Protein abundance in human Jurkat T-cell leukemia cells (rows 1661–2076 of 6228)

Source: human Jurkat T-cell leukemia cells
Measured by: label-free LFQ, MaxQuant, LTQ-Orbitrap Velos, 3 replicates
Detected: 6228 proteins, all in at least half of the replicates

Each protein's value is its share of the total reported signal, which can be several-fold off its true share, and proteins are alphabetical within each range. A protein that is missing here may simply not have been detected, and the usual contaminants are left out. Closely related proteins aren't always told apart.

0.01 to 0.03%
gene_name	name
ABHD17B	Alpha/beta hydrolase domain-containing protein 17B
ADPRS	ADP-ribosylhydrolase ARH3
AHCYL1	S-adenosylhomocysteine hydrolase-like protein 1
AIMP2	Aminoacyl tRNA synthase complex-interacting multifunctional protein 2
AMPD3	AMP deaminase 3
ANAPC1	Anaphase-promoting complex subunit 1
AP1S1	AP-1 complex subunit sigma-1A
AP2A1	AP-2 complex subunit alpha-1
AP2A2	AP-2 complex subunit alpha-2
AP3B1	AP-3 complex subunit beta-1
ARF5	ADP-ribosylation factor 5
ARFGEF1	Brefeldin A-inhibited guanine nucleotide-exchange protein 1
ARHGAP4	Rho GTPase-activating protein 4
ASAH1	Acid ceramidase
ATG4B	Cysteine protease ATG4B
ATOX1	Copper transport protein ATOX1
ATP6V1C1	V-type proton ATPase subunit C 1
ATP6V1H	V-type proton ATPase subunit H
ATRIP	ATR-interacting protein
ATXN2L	Ataxin-2-like protein
AURKB	Aurora kinase B
BAZ1A	Bromodomain adjacent to zinc finger domain protein 1A
BDH1	D-beta-hydroxybutyrate dehydrogenase, mitochondrial
BLOC1S1	Biogenesis of lysosome-related organelles complex 1 subunit 1
BRCA2	Breast cancer type 2 susceptibility protein
BTF3	Transcription factor BTF3
CAPRIN1	Caprin-1
CCDC124	Coiled-coil domain-containing protein 124
CDK5RAP3	CDK5 regulatory subunit-associated protein 3
CENPF	Centromere protein F
CHD3	Chromodomain-helicase-DNA-binding protein 3
CHLSN	Protein cholesin
CKS2	Cyclin-dependent kinases regulatory subunit 2
COPE	Coatomer subunit epsilon
CRNKL1	Crooked neck-like protein 1
CSTF1	Cleavage stimulation factor subunit 1
CSTF2	Cleavage stimulation factor subunit 2
CUL5	Cullin-5
CZIB	CXXC motif containing zinc binding protein
DAXX	Death domain-associated protein 6
DBT	Lipoamide acyltransferase component of branched-chain alpha-keto acid dehydrogenase complex, mitochondrial
DCUN1D1	DCN1-like protein 1
DDX24	ATP-dependent RNA helicase DDX24
DDX50	ATP-dependent RNA helicase DDX50
DNAJB11	DnaJ homolog subfamily B member 11
DNAJB6	DnaJ homolog subfamily B member 6
DNAJC2	DnaJ homolog subfamily C member 2
DNPEP	Aspartyl aminopeptidase
DOCK7	Dedicator of cytokinesis protein 7
DPYSL3	Dihydropyrimidinase-related protein 3
EFL1	Elongation factor-like GTPase 1
EMC3	ER membrane protein complex subunit 3
EML2	Echinoderm microtubule-associated protein-like 2
EML3	Echinoderm microtubule-associated protein-like 3
ENOPH1	Enolase-phosphatase E1
EPHX2	Bifunctional epoxide hydrolase 2
EPS15	Epidermal growth factor receptor substrate 15
ERG28	Ergosterol biosynthetic protein 28 homolog
ERI1	3'-5' exoribonuclease 1
ETFDH	Electron transfer flavoprotein-ubiquinone oxidoreductase, mitochondrial
EXOC1	Exocyst complex component 1
EXOSC9	Exosome complex component RRP45
FAM114A2	Protein FAM114A2
FAM50A	Protein FAM50A
FAM91A1	Protein FAM91A1
FIBP	Acidic fibroblast growth factor intracellular-binding protein
FYB1	FYN-binding protein 1
GAMT	Guanidinoacetate N-methyltransferase
GCAT	2-amino-3-ketobutyrate coenzyme A ligase, mitochondrial
GLRX5	Glutaredoxin-related protein 5, mitochondrial
GLS	Glutaminase kidney isoform, mitochondrial
GLYR1	Cytokine-like nuclear factor N-PAC
GNPNAT1	Glucosamine 6-phosphate N-acetyltransferase
GOLGA4	Golgin subfamily A member 4
GRWD1	Glutamate-rich WD repeat-containing protein 1
GTF2H2C	General transcription factor IIH subunit 2-like protein
GTF3C4	General transcription factor 3C polypeptide 4
GTPBP1	GTP-binding protein 1
H1-10	Histone H1.10
HECA	Headcase protein homolog
HELLS	Lymphoid-specific helicase
HELZ	Probable helicase with zinc finger domain
HGS	Hepatocyte growth factor-regulated tyrosine kinase substrate
HIRIP3	HIRA-interacting protein 3
HK2	Hexokinase-2
HMGA1	High mobility group protein HMG-I/HMG-Y
IGF2BP3	Insulin-like growth factor 2 mRNA-binding protein 3
ILK	Scaffold protein ILK
ILKAP	Integrin-linked kinase-associated serine/threonine phosphatase 2C
INPP4A	Inositol polyphosphate-4-phosphatase type I A
INTS3	Integrator complex subunit 3
INTS4	Integrator complex subunit 4
IVD	Isovaleryl-CoA dehydrogenase, mitochondrial
KIFBP	KIF-binding protein
LARS2	Leucine--tRNA ligase, mitochondrial
LASP1	LIM and SH3 domain protein 1
LONP1	Lon protease homolog, mitochondrial
LRWD1	Leucine-rich repeat and WD repeat-containing protein 1
MAPKAPK2	MAP kinase-activated protein kinase 2
MED23	Mediator of RNA polymerase II transcription subunit 23
MESD	LRP chaperone MESD
METTL3	N(6)-adenosine-methyltransferase catalytic subunit METTL3
MGME1	Mitochondrial genome maintenance exonuclease 1
MKRN2	E3 ubiquitin-protein ligase makorin-2
MLH1	DNA mismatch repair protein Mlh1
MMS19	MMS19 nucleotide excision repair protein homolog
MPI	Mannose-6-phosphate isomerase
MPP1	55 kDa erythrocyte membrane protein
MRPS23	Small ribosomal subunit protein mS23
MRPS25	Small ribosomal subunit protein mS25
MRPS35	Small ribosomal subunit protein mS35
MTHFD1L	Monofunctional C1-tetrahydrofolate synthase, mitochondrial
MYCBP	c-Myc-binding protein
NBEAL2	Neurobeachin-like protein 2
NCAPD3	Condensin-2 complex subunit D3
NDUFAB1	Acyl carrier protein, mitochondrial
NENF	Neudesin
NIPBL	Nipped-B-like protein
NMT1	Glycylpeptide N-tetradecanoyltransferase 1
NOP9	Nucleolar protein 9
NPTN	Neuroplastin
NRDC	Nardilysin
NT5DC1	5'-nucleotidase domain-containing protein 1
NUBP2	Cytosolic Fe-S cluster assembly factor NUBP2
NUP37	Nucleoporin Nup37
PCIF1	mRNA (2'-O-methyladenosine-N(6)-)-methyltransferase
PCYT2	Ethanolamine-phosphate cytidylyltransferase
PDCL3	Phosducin-like protein 3
PDE6D	Retinal rod rhodopsin-sensitive cGMP 3',5'-cyclic phosphodiesterase subunit delta
PDK1	[Pyruvate dehydrogenase (acetyl-transferring)] kinase isozyme 1, mitochondrial
PDLIM7	PDZ and LIM domain protein 7
PDXP	Chronophin
PGRMC1	Membrane-associated progesterone receptor component 1
PGRMC2	Membrane-associated progesterone receptor component 2
PIKFYVE	1-phosphatidylinositol 3-phosphate 5-kinase
PLBD2	Putative phospholipase B-like 2
PMM2	Phosphomannomutase 2
POLD2	DNA polymerase delta subunit 2
POP1	Ribonucleases P/MRP protein subunit POP1
PPIH	Peptidyl-prolyl cis-trans isomerase H
PPIL1	Peptidyl-prolyl cis-trans isomerase-like 1
PPP1R8	Nuclear inhibitor of protein phosphatase 1
PPWD1	Peptidylprolyl isomerase domain and WD repeat-containing protein 1
PRP4K	Serine/threonine-protein kinase PRP4 homolog
PSMG2	Proteasome assembly chaperone 2
PTDSS1	Phosphatidylserine synthase 1
PTK2B	Protein-tyrosine kinase 2-beta
PTK7	Inactive tyrosine-protein kinase 7
PTPN23	Tyrosine-protein phosphatase non-receptor type 23
PWP2	Periodic tryptophan protein 2 homolog
RAB1B/RAB1C	Ras-related protein Rab-1B
RAB7A	Ras-related protein Rab-7a
RABL6	Rab-like protein 6
RBBP9	Serine hydrolase RBBP9
RBM12B	RNA-binding protein 12B
RBM28	RNA-binding protein 28
REXO2	Oligoribonuclease, mitochondrial
RFC5	Replication factor C subunit 5
RPL22	Large ribosomal subunit protein eL22
RPL37A	Large ribosomal subunit protein eL43
RRP1B	Ribosomal RNA processing protein 1 homolog B
RSU1	Ras suppressor protein 1
RWDD1	RWD domain-containing protein 1
SAMD9	Sterile alpha motif domain-containing protein 9
SEC22B	Vesicle-trafficking protein SEC22b
SETD3	Actin-histidine N-methyltransferase
SH3GLB2	Endophilin-B2
SH3KBP1	SH3 domain-containing kinase-binding protein 1
SKIC3	Superkiller complex protein 3
SLC25A1	Tricarboxylate transport protein, mitochondrial
SLC25A22	Mitochondrial glutamate carrier 1
SMARCD1	SWI/SNF-related matrix-associated actin-dependent regulator of chromatin subfamily D member 1
SMNDC1	Survival of motor neuron-related-splicing factor 30
SNRPD1	Small nuclear ribonucleoprotein Sm D1
SPOUT1	28S rRNA (uridine-N(3))-methyltransferase
SRSF2	Serine/arginine-rich splicing factor 2
SRSF5	Serine/arginine-rich splicing factor 5
STAT5A	Signal transducer and activator of transcription 5A
STAT5B	Signal transducer and activator of transcription 5B
STK38L	Serine/threonine-protein kinase 38-like
STRBP	Spermatid perinuclear RNA-binding protein
STRN	Striatin
SUGP2	SURP and G-patch domain-containing protein 2
SUMF2	Inactive C-alpha-formylglycine-generating enzyme 2
SYMPK	Symplekin
TASOR	Protein TASOR
TBC1D10A	TBC1 domain family member 10A
TBRG4	FAST kinase domain-containing protein 4
TCEA1	Transcription elongation factor A protein 1
TFCP2	Alpha-globin transcription factor CP2
TFIP11	Tuftelin-interacting protein 11
THNSL1	Threonine synthase-like 1
THUMPD3	tRNA (guanine(6)-N(2))-methyltransferase THUMP3
TIA1	Cytotoxic granule associated RNA binding protein TIA1
TOR1A	Torsin-1A
TP53RK	EKC/KEOPS complex subunit TP53RK
TPP1	Tripeptidyl-peptidase 1
TUBGCP3	Gamma-tubulin complex component 3
UBE2G1	Ubiquitin-conjugating enzyme E2 G1
UBE3C	Ubiquitin-protein ligase E3C
UBE4B	Ubiquitin conjugation factor E4 B
UHRF2	E3 ubiquitin-protein ligase UHRF2
UPF3B	Regulator of nonsense transcripts 3B
VAPB	Vesicle-associated membrane protein-associated protein B/C
VPS16	Vacuolar protein sorting-associated protein 16 homolog
VPS25	Vacuolar protein-sorting-associated protein 25
VPS26A	Vacuolar protein sorting-associated protein 26A
VPS28	Vacuolar protein sorting-associated protein 28 homolog
VPS4A	Vacuolar protein sorting-associated protein 4A
VWA8	von Willebrand factor A domain-containing protein 8
WDR75	WD repeat-containing protein 75
WDR82	WD repeat-containing protein 82
WRNIP1	ATPase WRNIP1
WTAP	Pre-mRNA-splicing regulator WTAP
XRN1	5'-3' exoribonuclease 1
ZC3HAV1L	Zinc finger CCCH-type antiviral protein 1-like
ZMYM2	Zinc finger MYM-type protein 2
ZW10	Centromere/kinetochore protein zw10 homolog

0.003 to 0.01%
gene	name
AAK1	AP2-associated protein kinase 1
AAMP	Angio-associated migratory cell protein
ABRAXAS2	BRISC complex subunit Abraxas 2
AFG2A	ATPase family gene 2 protein homolog A
AK3	GTP:AMP phosphotransferase AK3, mitochondrial
AKAP9	A-kinase anchor protein 9
AKT1	RAC-alpha serine/threonine-protein kinase
AKT2	RAC-beta serine/threonine-protein kinase
ALAD	Delta-aminolevulinic acid dehydratase
ANAPC7	Anaphase-promoting complex subunit 7
APIP	Methylthioribulose-1-phosphate dehydratase
ARHGAP17	Rho GTPase-activating protein 17
ASCC3	Activating signal cointegrator 1 complex subunit 3
ATP11B	Phospholipid-transporting ATPase IF
ATP5ME	ATP synthase F(0) complex subunit e, mitochondrial
ATP6V0A1	V-type proton ATPase 116 kDa subunit a 1
ATRX	Transcriptional regulator ATRX
BCL11B	B-cell lymphoma/leukemia 11B
BORCS5	BLOC-1-related complex subunit 5
BRI3BP	BRI3-binding protein
BUD31	Protein BUD31 homolog
C2CD5	C2 domain-containing protein 5
CBX1	Chromobox protein homolog 1
CCDC6	Coiled-coil domain-containing protein 6
CCNT1	Cyclin-T1
CD2AP	CD2-associated protein
CD5	T-cell surface glycoprotein CD5
CD99	CD99 antigen
CDC73	Parafibromin
CDK11B	Cyclin-dependent kinase 11B
CDK12	Cyclin-dependent kinase 12
CENPV	Centromere protein V
CERT1	Ceramide transfer protein
CFAP20	Cilia- and flagella-associated protein 20
CFDP1	Craniofacial development protein 1
CHI3L2	Chitinase-3-like protein 2
CHTOP	Chromatin target of PRMT1 protein
CLEC11A	C-type lectin domain family 11 member A
CMC2	COX assembly mitochondrial protein 2 homolog
CNN2	Calponin-2
CRYBG1	Beta/gamma crystallin domain-containing protein 1
CTSC	Dipeptidyl peptidase 1
CTSD	Cathepsin D
CUTA	Protein CutA
CWC22	Pre-mRNA-splicing factor CWC22 homolog
DCTN4	Dynactin subunit 4
DENR	Density-regulated protein
DHTKD1	2-oxoadipate dehydrogenase complex component E1
DMAP1	DNA methyltransferase 1-associated protein 1
DOCK11	Dedicator of cytokinesis protein 11
DYNLL2	Dynein light chain 2, cytoplasmic
DYRK1A	Dual specificity tyrosine-phosphorylation-regulated kinase 1A
ECPAS	Proteasome adapter and scaffold protein ECM29
EHD4	EH domain-containing protein 4
EMC7	Endoplasmic reticulum membrane protein complex subunit 7
EP300	Histone acetyltransferase p300
EXOC5	Exocyst complex component 5
FAH	Fumarylacetoacetase
FDXR	NADPH:adrenodoxin oxidoreductase, mitochondrial
FIP1L1	Pre-mRNA 3'-end-processing factor FIP1
FIS1	Mitochondrial fission 1 protein
FKBP2	Peptidyl-prolyl cis-trans isomerase FKBP2
GCLC	Glutamate--cysteine ligase catalytic subunit
GDPGP1	GDP-D-glucose phosphorylase 1
GID8	Glucose-induced degradation protein 8 homolog
GIGYF2	GRB10-interacting GYF protein 2
GINS4	DNA replication complex GINS protein SLD5
GNA13	Guanine nucleotide-binding protein subunit alpha-13
GOLGA3	Golgin subfamily A member 3
GORASP2	Golgi reassembly-stacking protein 2
GRIPAP1	GRIP1-associated protein 1
GTF2E2	Transcription initiation factor IIE subunit beta
H1-4	Histone H1.4
HCLS1	Hematopoietic lineage cell-specific protein
HDGFL3	Hepatoma-derived growth factor-related protein 3
HDHD2	Haloacid dehalogenase-like hydrolase domain-containing protein 2
HIBADH	3-hydroxyisobutyrate dehydrogenase, mitochondrial
HM13	Signal peptide peptidase
HMGN5	High mobility group nucleosome-binding domain-containing protein 5
HSPA14	Heat shock 70 kDa protein 14
HTT	Huntingtin
ILVBL	2-hydroxyacyl-CoA lyase 2
IMP4	U3 small nucleolar ribonucleoprotein protein IMP4
INTS1	Integrator complex subunit 1
ITPR2	Inositol 1,4,5-trisphosphate-gated calcium channel ITPR2
KAT8	Histone acetyltransferase KAT8
KIF15	Kinesin-like protein KIF15
LUC7L3	Luc7-like protein 3
MCMBP	Mini-chromosome maintenance complex-binding protein
MED14	Mediator of RNA polymerase II transcription subunit 14
MRPL45	Large ribosomal subunit protein mL45
MRPS17	Small ribosomal subunit protein uS17m
MRPS27	Small ribosomal subunit protein mS27
MRPS34	Small ribosomal subunit protein mS34
MSI2	RNA-binding protein Musashi homolog 2
MTOR	Serine/threonine-protein kinase mTOR
NAA50	N-alpha-acetyltransferase 50
NCK1	SH2/SH3 adapter protein NCK1
NDUFB10	NADH dehydrogenase [ubiquinone] 1 beta subcomplex subunit 10
NEDD4	E3 ubiquitin-protein ligase NEDD4
NHLRC2	NHL repeat-containing protein 2
NIBAN2	Protein Niban 2
NISCH	Nischarin
NOC2L	Nucleolar complex protein 2 homolog
NOL11	Nucleolar protein 11
NOMO2	BOS complex subunit NOMO2
NOP14	Nucleolar protein 14
NUDT16L1	Tudor-interacting repair regulator protein
ORC3	Origin recognition complex subunit 3
OSBPL3	Oxysterol-binding protein-related protein 3
PAF1	RNA polymerase II-associated factor 1 homolog
PALS2	Protein PALS2
PAM16	Mitochondrial import inner membrane translocase subunit TIM16
PCM1	Pericentriolar material 1 protein
PCYOX1L	Prenylcysteine oxidase 1-like
PDAP1	28 kDa heat- and acid-stable phosphoprotein
PDLIM1	PDZ and LIM domain protein 1
PDXK	Pyridoxal kinase
PFDN4	Prefoldin subunit 4
PHF5A	PHD finger-like domain-containing protein 5A
PHKB	Phosphorylase b kinase regulatory subunit beta
PHPT1	14 kDa phosphohistidine phosphatase
PITHD1	PITH domain-containing protein 1
PKN1	Serine/threonine-protein kinase N1
POLD1	DNA polymerase delta catalytic subunit
POLR3B	DNA-directed RNA polymerase III subunit RPC2
PPAT	Amidophosphoribosyltransferase
PPCS	Phosphopantothenate--cysteine ligase
PPIF	Peptidyl-prolyl cis-trans isomerase F, mitochondrial
PREB	Guanine nucleotide-exchange factor SEC12
PRKAR2A	cAMP-dependent protein kinase type II-alpha regulatory subunit
PRKRA	Interferon-inducible double-stranded RNA-dependent protein kinase activator A
PRPF39	Pre-mRNA-processing factor 39
PRPS2	Ribose-phosphate pyrophosphokinase 2
PRRC2A	Protein PRRC2A
PTCD1	Pentatricopeptide repeat-containing protein 1, mitochondrial
PWP1	Periodic tryptophan protein 1 homolog
Q5DNC6	Ser/thr protein kinase Emk1/MARK2 isoform EMK1A
RALGAPA1	Ral GTPase-activating protein subunit alpha-1
RASA1	Ras GTPase-activating protein 1
RASA2	Ras GTPase-activating protein 2
RBM42	RNA-binding protein 42
RCL1	RNA 3'-terminal phosphate cyclase-like protein
RHOA	Transforming protein RhoA
RIF1	Telomere-associated protein RIF1
RPS21	Small ribosomal subunit protein eS21
RTCA	RNA 3'-terminal phosphate cyclase
RUFY1	RUN and FYVE domain-containing protein 1
SCD	Stearoyl-CoA desaturase
SCFD1	Sec1 family domain-containing protein 1
SDAD1	Protein SDA1 homolog
SEC24B	Protein transport protein Sec24B
SEL1L	Protein sel-1 homolog 1
SF1	Splicing factor 1
SFSWAP	Splicing factor, suppressor of white-apricot homolog
SIX6	Homeobox protein SIX6
SLC1A5	Neutral amino acid transporter B(0)
SLC25A12	Electrogenic aspartate/glutamate antiporter SLC25A12, mitochondrial
SLC25A13	Electrogenic aspartate/glutamate antiporter SLC25A13, mitochondrial
SLK	STE20-like serine/threonine-protein kinase
SMYD3	Histone-lysine N-methyltransferase SMYD3
SNX3	Sorting nexin-3
SON	Protein SON
STAU1	Double-stranded RNA-binding protein Staufen homolog 1
STIM1	Stromal interaction molecule 1
STRN3	Striatin-3
SUPT5H	Transcription elongation factor SPT5
SWAP70	Switch-associated protein 70
THEM6	Protein THEM6
TIMM50	Mitochondrial import inner membrane translocase subunit TIM50
TMX3	Protein disulfide-isomerase TMX3
TPRKB	EKC/KEOPS complex subunit TPRKB
TPX2	Targeting protein for Xklp2
TRAPPC2L	Trafficking protein particle complex subunit 2-like protein
TRAPPC4	Trafficking protein particle complex subunit 4
TRMT1L	tRNA (guanine(27)-N(2))-dimethyltransferase
TTC9C	Tetratricopeptide repeat protein 9C
TXNDC17	Thioredoxin domain-containing protein 17
TXNL4A	Thioredoxin-like protein 4A
UAP1	UDP-N-acetylhexosamine pyrophosphorylase
UBE2F	NEDD8-conjugating enzyme UBE2F
UBL4A	Ubiquitin-like protein 4A
UNK	RING finger protein unkempt homolog
UQCRB	Cytochrome b-c1 complex subunit 7
URB1	Nucleolar pre-ribosomal-associated protein 1
UTP15	U3 small nucleolar RNA-associated protein 15 homolog
VPS26B	Vacuolar protein sorting-associated protein 26B
VPS36	Vacuolar protein-sorting-associated protein 36
VPS4B	Vacuolar protein sorting-associated protein 4B
WBP11	WW domain-binding protein 11
WDR43	WD repeat-containing protein 43
WNK1	Serine/threonine-protein kinase WNK1
XPC	DNA repair protein complementing XP-C cells
XRCC1	DNA repair protein XRCC1
XRCC4	DNA repair protein XRCC4
YKT6	Synaptobrevin homolog YKT6
ZCCHC8	Zinc finger CCHC domain-containing protein 8
ZNF207	BUB3-interacting and GLEBS motif-containing protein ZNF207